## Nucleolar protein 6 (NOL6), Sus scrofa [F1SE91]

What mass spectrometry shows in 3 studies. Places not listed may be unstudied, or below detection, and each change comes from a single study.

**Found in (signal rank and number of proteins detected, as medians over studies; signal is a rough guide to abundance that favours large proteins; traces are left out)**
  pancreatic ductal organoids: no. 2100 of 8300 (1 study)
  pancreas: no. 3200 of 6900 (1 study)
  anterior pituitary cells: no. 3700 of 6400 (1 study)